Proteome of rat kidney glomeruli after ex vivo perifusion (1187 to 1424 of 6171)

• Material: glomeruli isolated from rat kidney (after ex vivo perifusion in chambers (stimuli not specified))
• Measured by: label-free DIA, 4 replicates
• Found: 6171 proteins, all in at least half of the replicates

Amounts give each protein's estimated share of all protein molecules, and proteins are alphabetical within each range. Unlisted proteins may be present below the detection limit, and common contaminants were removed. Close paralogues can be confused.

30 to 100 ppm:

| symbol | protein id |
| --- | --- |
| Abi1 | Q9QZM5 |
| Acbd3 | Q7TNY6 |
| Acot9 | F7ETS0 |
| Acta1 | P68136 |
| Acy3 | Q5M876 |
| Adhfe1 | Q4QQW3 |
| Agpat4 | Q924S1 |
| Alcam | O35112 |
| Anp32a | P49911 |
| Ap1m1 | Q32Q06 |
| Apoa4 | P02651 |
| Arf5 | P84083 |
| Asah1 | Q6P7S1 |
| Atad3a | Q3KRE0 |
| Blvra | P46844 |
| Bola1 | Q06C60 |
| C3 | P01026 |
| C9 | Q62930 |
| Calb1 | P07171 |
| Ccdc47 | Q5U2X6 |
| Cd82 | O70352 |
| Cenpv | D4A9A3 |
| Ces2g | A0A0G2K0C1 |
| Cgnl1 | D4A3V5 |
| Chmp2a | A0A8I5ZY10 |
| Cmbl | Q7TP52 |
| Cnrip1 | Q5M7A7 |
| Coa7 | D4AC65 |
| Coro1b | O89046 |
| Csde1 | P18395 |
| Cubn | O70244 |
| Dad1 | P61805 |
| Dbnl | Q9JHL4 |
| Dctn3 | A0A8I5YB95 |
| Dek | Q6AXS3 |
| Dhrs1 | Q6AXY8 |
| Dnaja3 | A0A0G2K5E4 |
| Dpm3 | D3ZIJ5 |
| Dync1i2 | Q62871 |
| Edf1 | P69736 |
| Eea1 | A0A8I5ZV67 |
| Eef1b2 | A0A8I6AEG7 |
| Eftud2 | F1LM66 |
| Eif2s3y | C9WPN6 |
| Eif3a | Q1JU68 |
| Eif3i | B0BNA7 |
| Emc7 | D3ZQL1 |
| Emc8 | Q5FVL2 |
| Eng | Q6Q3E8 |
| Ermp1 | Q6UPR8 |
| Fam107b | Q5U4F3 |
| Fam151a | Q642A7 |
| Fam162a | Q4QQV3 |
| Fhl3 | A0A8I5ZYD8 |
| Fkbp9 | Q66H94 |
| Folh1 | P70627 |
| Ftl1 | P02793 |
| Fxn | D3ZYW7 |
| Gc | P04276 |
| Gfm1 | Q07803 |
| Glod4 | Q5I0D1 |
| Gna13 | Q6Q7Y5 |
| Gnas | Q63803 |
| Gnpda1 | B5DFC6 |
| Gpd1l | D3ZAP9 |
| Gpx7 | D3ZQI1 |
| Gss | P46413 |
| Hdlbp | Q9Z1A6 |
| Hgs | Q9JJ50 |
| Hibch | Q5XIE6 |
| Hnrnph3 | A0A0G2JVA2 |
| Hsd17b12 | Q6P7R8 |
| Ighm | A0A8I5YC45 |
| Ilf3 | Q9JIL3 |
| Inpp5a | D3ZZX1 |
| Kank3 | F7FCJ4 |
| Kars1 | Q5XIM7 |
| Keg1 | Q9Z2Y0 |
| Khk | Q02974 |
| Khsrp | Q99PF5 |
| Kpnb1 | P52296 |
| Lbr | O08984 |
| Lnpep | P97629 |
| Lsm3 | D4A7U6 |
| Lta4h | P30349 |
| Lyplal1 | D3ZFS7 |
| Macrod1 | Q8K4G6 |
| Macroh2a2 | B1WC28 |
| Magi2 | O88382 |
| Maob | P19643 |
| Map1lc3b | Q62625 |
| Mapre1 | Q66HR2 |
| Mapre3 | Q5XIT1 |
| Matr3 | P43244 |
| Mcam | Q9EPF2 |
| Mcee | A0A8I6AMQ5 |
| Mipep | Q01992 |
| Mlycd | Q920F5 |
| Mmut | D3ZKG1 |
| Mogs | O88941 |
| Mrpl17 | Q6PDW6 |
| Mrpl24 | Q66H47 |
| Mrps17 | D3ZTR1 |
| Mrps25 | Q4QR80 |
| Mrps26 | Q9EPJ3 |
| Msrb2 | Q4FZX5 |
| Mt-nd4 | P05508 |
| Mthfs | A0A8I6AG23 |
| Mug1 | Q03626 |
| Ndufa4l2 | D3ZXX8 |
| Ndufaf1 | F1LWG4 |
| Ndufaf2 | A0A0G2JZF6 |
| Ndufaf3 | O08776 |
| Ndufv3 | Q6PCU8 |
| Nectin2 | Q5FVC5 |
| Nedd4 | Q62940 |
| Nfu1 | D3ZA85 |
| Nop56 | Q4KLK7 |
| Nptn | P97546 |
| Nudc | Q63525 |
| Nudt5 | Q6AY63 |
| Nutf2 | P61972 |
| Ostf1 | Q6P686 |
| Palm | Q920Q0 |
| Pals1 | B4F7E7 |
| Pam16 | D3ZZV1 |
| Pcbd1 | P61459 |
| Pcbp1 | A0A8I6AH91 |
| Pdap1 | Q62785 |
| Pdlim5 | Q62920 |
| Pdxk | O35331 |
| Pfdn6 | Q6MGC4 |
| Phgdh | O08651 |
| Pi4ka | O08662 |
| Pitrm1 | A0A0G2K6D5 |
| Pkp2 | F1M7L9 |
| Plvap | Q9WV78 |
| Plxnb2 | A0A0G2K2Y9 |
| Pmpca | P20069 |
| Ppp1r12a | Q10728 |
| Prdx4 | Q9Z0V5 |
| Preb | Q9WTV0 |
| Prxl2a | Q6AXX6 |
| Psap | P10960 |
| Psma6 | P60901 |
| Psmb2 | P40307 |
| Psmb3 | P40112 |
| Psmb7 | Q9JHW0 |
| Psmc1 | P62193 |
| Psmc4 | Q63570 |
| Psmd11 | F1LMZ8 |
| Psmd13 | B0BN93 |
| Psmd2 | Q4FZT9 |
| Psmd6 | F7FGV7 |
| Ptgfrn | Q62786 |
| Ptgr3 | D4A264 |
| Ptpmt1 | P0C089 |
| Rai14 | Q5U312 |
| Rars1 | P40329 |
| Rbbp7 | Q71UF4 |
| Rbm8a | Q27W01 |
| Rbp1 | P02696 |
| Rcn2 | Q62703 |
| Rcsd1 | A0A0G2K7I4 |
| Rer1 | Q498C8 |
| Rrbp1 | F1M853 |
| RT1-CE16 | A0A8J8YPS9 |
| S100a16 | A6J6P2 |
| Scarb2 | P27615 |
| Scpep1 | Q920A6 |
| Sdc4 | P34901 |
| Sephs1 | D3ZFY0 |
| Septin8 | B0BNF1 |
| Serbp1 | Q6AXS5 |
| Serpinc1 | Q5M7T5 |
| Sf3b1 | G3V7T6 |
| Sfxn3 | Q9JHY2 |
| Sfxn5 | Q8CFD0 |
| Sh3bgrl1 | A0A8I6GHH3 |
| Sh3bgrl3 | B2RZ27 |
| Skp1 | Q6PEC4 |
| Slc16a1 | P53987 |
| Slc25a21 | Q99JD3 |
| Slc25a23 | A0A0G2JVD2 |
| Slc29a1 | O54698 |
| Slc2a13 | Q921A2 |
| Slc2a2 | P12336 |
| Slc47a1 | Q5I0E9 |
| Slk | O08815 |
| Smc1a | Q9Z1M9 |
| Smc3 | P97690 |
| Snrnp70 | A0A8I6G5W4 |
| Snrpa | Q5U214 |
| Snrpa1 | D3ZZR5 |
| Snu13 | P55770 |
| Snx5 | B1H267 |
| Snx6 | A0A8I5ZS69 |
| Sorbs2 | O35413 |
| Spr | P18297 |
| Sqor | B0BMT9 |
| Srp14 | A0A8I5Y6U5 |
| Ssb | P38656 |
| Stxbp1 | P61765 |
| Stxbp2 | Q62753 |
| Stxbp3 | Q99PV2 |
| Sugct | Q68FU4 |
| Sult1c2a | Q9WUW9 |
| Sumo1 | Q5I0H3 |
| Sun2 | A0A8I6AC00 |
| Tcea1 | Q4KLL0 |
| Tfg | A0A0G2K9K4 |
| Tkfc | Q4KLZ6 |
| Tm9sf2 | Q66HG5 |
| Tm9sf3 | D3ZUD8 |
| Tmed7 | D3ZTX0 |
| Tmem176b | Q925D4 |
| Tmem88 | G3V7A2 |
| Tomm40 | Q75Q40 |
| Tpd52l2 | Q6PCT3 |
| Tpm2 | P58775 |
| Tpp1 | Q9EQV6 |
| Tppp | D3ZQL7 |
| Trappc3 | Q5U1Z2 |
| Tsg101 | Q6IRE4 |
| Tspan9 | A0A0G2JY11 |
| Txndc5 | D3ZZC1 |
| U2af1 | Q3KR55 |
| Ube2m | A0A8I5ZYZ8 |
| Ugt1a6 | P08430 |
| Uso1 | P41542 |
| Vps26b | B1WBS4 |
| Vps29 | B2RZ78 |
| Vps35 | G3V8A5 |
| Wasf2 | Q5FWU0 |
| Xdh | P22985 |
| Xpnpep1 | O54975 |
| Zmpste24 | D4A5K6 |
| Zyx | D4A7U1 |